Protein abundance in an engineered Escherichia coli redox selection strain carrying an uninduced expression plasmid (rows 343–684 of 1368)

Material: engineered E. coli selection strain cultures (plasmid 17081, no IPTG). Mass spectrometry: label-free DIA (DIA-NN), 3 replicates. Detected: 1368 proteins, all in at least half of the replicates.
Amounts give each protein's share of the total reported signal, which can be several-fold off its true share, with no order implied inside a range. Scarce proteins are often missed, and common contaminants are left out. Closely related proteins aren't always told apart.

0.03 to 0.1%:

| Gene name | Protein |
| --- | --- |
| accD | Acetyl-coenzyme A carboxylase carboxyl transferase subunit beta |
| adhP | Alcohol dehydrogenase, propanol-preferring |
| argA | Amino-acid acetyltransferase |
| argI | Ornithine carbamoyltransferase subunit I |
| argT | Lysine/arginine/ornithine-binding periplasmic protein |
| aroA | 3-phosphoshikimate 1-carboxyvinyltransferase |
| atpF | ATP synthase subunit b |
| atpH | ATP synthase subunit delta |
| bamC | Outer membrane protein assembly factor BamC |
| bamD | Outer membrane protein assembly factor BamD |
| betB | Betaine aldehyde dehydrogenase |
| bfr | Bacterioferritin |
| bglA | 6-phospho-beta-glucosidase BglA |
| carA | Carbamoyl phosphate synthase small chain |
| cysN | Sulfate adenylyltransferase subunit 1 |
| cysP | Thiosulfate-binding protein |
| cysS | Cysteine--tRNA ligase |
| dadA | D-amino acid dehydrogenase |
| dapA | 4-hydroxy-tetrahydrodipicolinate synthase |
| deaD | ATP-dependent RNA helicase DeaD |
| degP | Periplasmic serine endoprotease DegP |
| deoA | Thymidine phosphorylase |
| deoC | Deoxyribose-phosphate aldolase |
| deoD | Purine nucleoside phosphorylase DeoD-type |
| der | GTPase Der |
| dhaM | PEP-dependent dihydroxyacetone kinase, phosphoryl donor subunit DhaM |
| dxs | 1-deoxy-D-xylulose-5-phosphate synthase |
| eda | KHG/KDPG aldolase |
| fabF | 3-oxoacyl-[acyl-carrier-protein] synthase 2 |
| fabH | Beta-ketoacyl-[acyl-carrier-protein] synthase III |
| fadB | Fatty acid oxidation complex subunit alpha |
| fadE | Acyl-coenzyme A dehydrogenase |
| fklB | FKBP-type 22 kDa peptidyl-prolyl cis-trans isomerase |
| fkpA | FKBP-type peptidyl-prolyl cis-trans isomerase FkpA |
| frr | Ribosome-recycling factor |
| ftsY | Signal recognition particle receptor FtsY |
| gatB | PTS system galactitol-specific EIIB component |
| glf | UDP-galactopyranose mutase |
| glgC | Glucose-1-phosphate adenylyltransferase |
| glk | Glucokinase |
| gltI | Glutamate/aspartate import solute-binding protein |
| glyQ | Glycine--tRNA ligase alpha subunit |
| gmhA | Phosphoheptose isomerase |
| groES | Co-chaperonin GroES |
| gshB | Glutathione synthetase |
| gstA | Glutathione S-transferase GstA |
| gstB | Glutathione S-transferase GstB |
| hemL | Glutamate-1-semialdehyde 2,1-aminomutase |
| hflC | Modulator of FtsH protease HflC |
| hisB | Histidine biosynthesis bifunctional protein HisB |
| hisC | Histidinol-phosphate aminotransferase |
| hisD | Histidinol dehydrogenase |
| hisG | ATP phosphoribosyltransferase |
| hldE | Bifunctional protein HldE |
| ihfA | Integration host factor subunit alpha |
| ilvD | Dihydroxy-acid dehydratase |
| infC | Translation initiation factor IF-3 |
| ispG | 4-hydroxy-3-methylbut-2-en-1-yl diphosphate synthase (flavodoxin) |
| kdsB | 3-deoxy-manno-octulosonate cytidylyltransferase |
| leuD | 3-isopropylmalate dehydratase small subunit |
| lolB | Outer-membrane lipoprotein LolB |
| lptD | LPS-assembly protein LptD |
| luxS | S-ribosylhomocysteine lyase |
| malT | HTH-type transcriptional regulator MalT |
| malZ | Maltodextrin glucosidase |
| map | Methionine aminopeptidase |
| metB | Cystathionine gamma-synthase |
| metF | 5,10-methylenetetrahydrofolate reductase |
| miaB | tRNA-2-methylthio-N(6)-dimethylallyladenosine synthase |
| mlaC | Intermembrane phospholipid transport system binding protein MlaC |
| msbA | ATP-dependent lipid A-core flippase |
| murE | UDP-N-acetylmuramoyl-L-alanyl-D-glutamate--2,6-diaminopimelate ligase |
| nadB | L-aspartate oxidase |
| ndk | Nucleoside diphosphate kinase |
| nuoF | NADH-quinone oxidoreductase subunit F |
| nusG | Transcription termination/antitermination protein NusG |
| osmY | Osmotically-inducible protein Y |
| panC | Pantothenate synthetase |
| patD | Gamma-aminobutyraldehyde dehydrogenase |
| phoP | Transcriptional regulatory protein PhoP |
| pmbA | Metalloprotease PmbA |
| pntB | NAD(P) transhydrogenase subunit beta |
| potD | Spermidine/putrescine-binding periplasmic protein |
| ppiB | Peptidyl-prolyl cis-trans isomerase B |
| ppx | Exopolyphosphatase |
| prc | Tail-specific protease |
| proA | Gamma-glutamyl phosphate reductase |
| psd | Phosphatidylserine decarboxylase proenzyme |
| pssA | CDP-diacylglycerol--serine O-phosphatidyltransferase PssA |
| ptsG | PTS system glucose-specific EIICB component |
| purM | Phosphoribosylformylglycinamidine cyclo-ligase |
| purT | Formate-dependent phosphoribosylglycinamide formyltransferase |
| pyrG | CTP synthase |
| rapA | RNA polymerase-associated protein RapA |
| recA | Protein RecA |
| rlmL | Ribosomal RNA large subunit methyltransferase K/L |
| rluB | Ribosomal large subunit pseudouridine synthase B |
| rob | Right origin-binding protein |
| rodZ | Cytoskeleton protein RodZ |
| rpsO | Small ribosomal subunit protein uS15 |
| rpsQ | Small ribosomal subunit protein uS17 |
| rpsT | Small ribosomal subunit protein bS20 |
| sdhC | Succinate dehydrogenase cytochrome b556 subunit |
| selD | Selenide, water dikinase |
| slyB | Outer membrane lipoprotein SlyB |
| slyD | FKBP-type peptidyl-prolyl cis-trans isomerase SlyD |
| solA | N-methyl-L-tryptophan oxidase |
| sspA | Stringent starvation protein A |
| surA | Chaperone SurA |
| tabA | Toxin-antitoxin biofilm protein TabA |
| tldD | Metalloprotease TldD |
| tnaA | Tryptophanase |
| tolB | Tol-Pal system protein TolB |
| tolC | Outer membrane protein TolC |
| tpiA | Triosephosphate isomerase |
| trpA | Tryptophan synthase alpha chain |
| trxB | Thioredoxin reductase |
| udp | Uridine phosphorylase |
| uhpT | Hexose-6-phosphate:phosphate antiporter |
| upp | Uracil phosphoribosyltransferase |
| wcaK | Colanic acid biosynthesis protein WcaK |
| wzzB | Chain length determinant protein |
| yahK | Aldehyde reductase YahK |
| yajC | Sec translocon accessory complex subunit YajC |
| yajO | 1-deoxyxylulose-5-phosphate synthase YajO |
| ybaY | Uncharacterized lipoprotein YbaY |
| ybdR | Uncharacterized zinc-type alcohol dehydrogenase-like protein YbdR |
| ybeZ | PhoH-like protein |
| ybiB | Uncharacterized protein YbiB |
| ybiT | Probable ATP-binding protein YbiT |
| ybjP | Uncharacterized lipoprotein YbjP |
| ydbK | Probable pyruvate-flavodoxin oxidoreductase |
| ydfG | NADP-dependent 3-hydroxy acid dehydrogenase YdfG |
| yeeZ | Protein YeeZ |
| zapG | Z-ring associated protein G |

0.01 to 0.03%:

| Symbol | Description |
| --- | --- |
| ackA | Acetate kinase |
| acuI | Probable acrylyl-CoA reductase AcuI |
| alaA | Glutamate-pyruvate aminotransferase AlaA |
| aldB | Aldehyde dehydrogenase B |
| amn | AMP nucleosidase |
| ansA | L-asparaginase 1 |
| arcB | Aerobic respiration control sensor protein ArcB |
| argB | Acetylglutamate kinase |
| argE | Acetylornithine deacetylase |
| argF | Ornithine carbamoyltransferase subunit F |
| aroC | Chorismate synthase |
| aroK | Shikimate kinase 1 |
| artJ | ABC transporter arginine-binding protein 1 |
| asnA | Aspartate--ammonia ligase |
| bamB | Outer membrane protein assembly factor BamB |
| bepA | Beta-barrel assembly-enhancing protease |
| bglX | Periplasmic beta-glucosidase |
| bisC | Biotin sulfoxide reductase |
| btuE | Thioredoxin/glutathione peroxidase BtuE |
| clpP | ATP-dependent Clp protease proteolytic subunit |
| clsA | Cardiolipin synthase A |
| coaBC | Coenzyme A biosynthesis bifunctional protein CoaBC |
| codA | Cytosine deaminase |
| corA | Magnesium transport protein CorA |
| cpxR | Transcriptional regulatory protein CpxR |
| cra | Catabolite repressor/activator |
| cspE | Cold shock-like protein CspE |
| curA | NADPH-dependent curcumin reductase |
| cysA | Sulfate/thiosulfate import ATP-binding protein CysA |
| cysD | Sulfate adenylyltransferase subunit 2 |
| cysE | Serine acetyltransferase |
| damX | Cell division protein DamX |
| dapF | Diaminopimelate epimerase |
| ddlB | D-alanine--D-alanine ligase B |
| degQ | Periplasmic pH-dependent serine endoprotease DegQ |
| dhaL | PEP-dependent dihydroxyacetone kinase, ADP-binding subunit DhaL |
| dnaA | Chromosomal replication initiator protein DnaA |
| dnaB | Replicative DNA helicase DnaB |
| dnaJ | Chaperone protein DnaJ |
| dnaN | Beta sliding clamp |
| dnaX | DNA polymerase III subunit tau |
| dppF | Dipeptide transport ATP-binding protein DppF |
| dsbA | Thiol:disulfide interchange protein DsbA |
| efp | Elongation factor P |
| elaB | Protein ElaB |
| fabD | Malonyl CoA-acyl carrier protein transacylase |
| fabZ | 3-hydroxyacyl-[acyl-carrier-protein] dehydratase FabZ |
| fadA | 3-ketoacyl-CoA thiolase FadA |
| fcl | GDP-L-fucose synthase |
| folE | GTP cyclohydrolase 1 |
| frdA | Fumarate reductase flavoprotein subunit |
| fre | NAD(P)H-flavin reductase |
| frsA | Esterase FrsA |
| ftsA | Cell division protein FtsA |
| gadC | Glutamate/gamma-aminobutyrate antiporter |
| gcvP | Glycine dehydrogenase (decarboxylating) |
| ghrA | Glyoxylate/hydroxypyruvate reductase A |
| ghrB | Glyoxylate/hydroxypyruvate reductase B |
| glcD | Glycolate oxidase subunit GlcD |
| glcF | Glycolate oxidase iron-sulfur subunit |
| glgX | Glycogen debranching enzyme |
| glnH | Glutamine-binding periplasmic protein |
| gntT | High-affinity gluconate transporter |
| gor | Glutathione reductase |
| gpmI | 2,3-bisphosphoglycerate-independent phosphoglycerate mutase |
| gpr | L-glyceraldehyde 3-phosphate reductase |
| grpE | Protein GrpE |
| gshA | Glutamate--cysteine ligase |
| gsiA | Glutathione import ATP-binding protein GsiA |
| gsiB | Glutathione-binding protein GsiB |
| hdhA | 7alpha-hydroxysteroid dehydrogenase |
| hemX | Protein HemX |
| hemY | Protein HemY |
| hflX | GTPase HflX |
| hfq | RNA-binding protein Hfq |
| hpf | Ribosome hibernation promoting factor |
| hrpA | ATP-dependent RNA helicase HrpA |
| htpX | Protease HtpX |
| ihfB | Integration host factor subunit beta |
| ilvA | L-threonine dehydratase biosynthetic IlvA |
| ilvB | Acetolactate synthase isozyme 1 large subunit |
| ilvE | Branched-chain-amino-acid aminotransferase |
| ilvH | Acetolactate synthase isozyme 3 small subunit |
| infA | Translation initiation factor IF-1 |
| ivy | Inhibitor of vertebrate lysozyme |
| ldhA | D-lactate dehydrogenase |
| lgt | Phosphatidylglycerol--prolipoprotein diacylglyceryl transferase |
| ligA | DNA ligase |
| livK | Leucine-specific-binding protein |
| lpoA | Penicillin-binding protein activator LpoA |
| lptB | Lipopolysaccharide export system ATP-binding protein LptB |
| lpxD | UDP-3-O-(3-hydroxymyristoyl)glucosamine N-acyltransferase |
| lpxM | Lipid A biosynthesis myristoyltransferase |
| ltaE | Low specificity L-threonine aldolase |
| mak | Fructokinase |
| malM | Maltose operon periplasmic protein |
| manA | Mannose-6-phosphate isomerase |
| manB | Phosphomannomutase |
| metI | D-methionine transport system permease protein MetI |
| metN | Methionine import ATP-binding protein MetN |
| mglB | D-galactose/methyl-galactoside binding periplasmic protein MglB |
| minE | Cell division topological specificity factor |
| moaB | Molybdenum cofactor biosynthesis protein B |
| moeA | Molybdopterin molybdenumtransferase |
| mtlD | Mannitol-1-phosphate 5-dehydrogenase |
| mtnN | 5'-methylthioadenosine/S-adenosylhomocysteine nucleosidase |
| murC | UDP-N-acetylmuramate--L-alanine ligase |
| murD | UDP-N-acetylmuramoylalanine--D-glutamate ligase |
| murG | UDP-N-acetylglucosamine--N-acetylmuramyl-(pentapeptide) pyrophosphoryl-undecaprenol N-acetylglucosamine transferase |
| nadC | Nicotinate-nucleotide pyrophosphorylase [carboxylating] |
| nagC | DNA-binding transcriptional dual regulator NagC |
| narH | Respiratory nitrate reductase 1 beta chain |
| narL | Nitrate/nitrite response regulator protein NarL |
| ndh | Type II NADH:quinone oxidoreductase |
| nlpA | Lipoprotein 28 |
| nupC | Nucleoside permease NupC |
| ompR | DNA-binding dual transcriptional regulator OmpR |
| oppF | Oligopeptide transport ATP-binding protein OppF |
| otsB | Trehalose-6-phosphate phosphatase |
| panB | 3-methyl-2-oxobutanoate hydroxymethyltransferase |
| parC | DNA topoisomerase 4 subunit A |
| pdxH | Pyridoxine/pyridoxamine 5'-phosphate oxidase |
| pepT | Peptidase T |
| pfkB | ATP-dependent 6-phosphofructokinase isozyme 2 |
| pgl | 6-phosphogluconolactonase |
| potG | Putrescine transport ATP-binding protein PotG |
| ppnN | Pyrimidine/purine nucleotide 5'-monophosphate nucleosidase |
| prfC | Peptide chain release factor RF3 |
| proQ | RNA chaperone ProQ |
| proW | Glycine betaine/proline betaine transport system permease protein ProW |
| pspA | Phage shock protein A |
| purF | Amidophosphoribosyltransferase |
| purR | HTH-type transcriptional repressor PurR |
| purU | Formyltetrahydrofolate deformylase |
| pyrI | Aspartate carbamoyltransferase regulatory chain |
| rapZ | RNase adapter protein RapZ |
| rbsB | Ribose import binding protein RbsB |
| rfbA | Glucose-1-phosphate thymidylyltransferase 1 |
| rfbB | dTDP-glucose 4,6-dehydratase 1 |
| ribE | 6,7-dimethyl-8-ribityllumazine synthase |
| ridA | 2-iminobutanoate/2-iminopropanoate deaminase |
| rlmN | Dual-specificity RNA methyltransferase RlmN |
| rng | Ribonuclease G |
| roxA | Ribosomal protein uL16 3-hydroxylase |
| rpmA | Large ribosomal subunit protein bL27 |
| rpmC | Large ribosomal subunit protein uL29 |
| rpmF | Large ribosomal subunit protein bL32 |
| rpmG | Large ribosomal subunit protein bL33 |
| rpoN | RNA polymerase sigma-54 factor |
| rpsN | Small ribosomal subunit protein uS14 |
| rraA | Regulator of ribonuclease activity A |
| rsmB | Ribosomal RNA small subunit methyltransferase B |
| rsmH | Ribosomal RNA small subunit methyltransferase H |
| sdhD | Succinate dehydrogenase hydrophobic membrane anchor subunit |
| secY | Protein translocase subunit SecY |
| selB | Selenocysteine-specific elongation factor |
| skp | Chaperone protein Skp |
| slp | Outer membrane protein Slp |
| sohB | Probable protease SohB |
| speB | Agmatinase |
| sppA | Protease 4 |
| srmB | ATP-dependent RNA helicase SrmB |
| ssb | Single-stranded DNA-binding protein |
| tas | Protein tas |
| tehB | Tellurite methyltransferase |
| thiB | Thiamine-binding periplasmic protein |
| thiD | Hydroxymethylpyrimidine/phosphomethylpyrimidine kinase |
| treA | Periplasmic trehalase |
| trhP | tRNA hydroxylation protein P |
| trpS | Tryptophan--tRNA ligase |
| trxA | Thioredoxin 1 |
| tsx | Nucleoside-specific channel-forming protein Tsx |
| ubiD | 3-octaprenyl-4-hydroxybenzoate carboxy-lyase |
| ubiE | Ubiquinone/menaquinone biosynthesis C-methyltransferase UbiE |
| usg | USG-1 protein |
| ushA | Protein UshA |
| uspE | Universal stress protein E |
| uup | ATP-binding protein Uup |
| uvrB | UvrABC system protein B |
| uvrD | DNA helicase II |
| wbbI | Beta-1,6-galactofuranosyltransferase WbbI |
| wbbK | Putative glycosyltransferase WbbK |
| wza | Putative polysaccharide export protein Wza |
| yaeH | UPF0325 protein YaeH |
| yajG | Uncharacterized lipoprotein YajG |
| yajQ | Nucleotide-binding protein YajQ |
| ybgI | GTP cyclohydrolase 1 type 2 homolog |
| ycaC | Probable hydrolase YcaC |
| ycbX | Uncharacterized protein YcbX |
| ycfP | UPF0227 protein YcfP |
| yciW | Uncharacterized protein YciW |
| ydcI | Uncharacterized HTH-type transcriptional regulator YdcI |
| ydjA | Putative NAD(P)H nitroreductase YdjA |
| yeaY | Uncharacterized lipoprotein YeaY |
| yebC | Probable transcriptional regulatory protein YebC |
| yfbU | UPF0304 protein YfbU |
| yfcH | Epimerase family protein YfcH |
| yfiF | Uncharacterized tRNA/rRNA methyltransferase YfiF |
| ygiN | Probable quinol monooxygenase YgiN |
| yhgF | Protein YhgF |
| yiaF | Uncharacterized protein YiaF |
| yicC | Endoribonuclease YicC |
| yidA | Sugar phosphatase YidA |
| yidC | Membrane protein insertase YidC |
| yoaB | RutC family protein YoaB |
| yqjD | Uncharacterized protein YqjD |
| zinT | Metal-binding protein ZinT |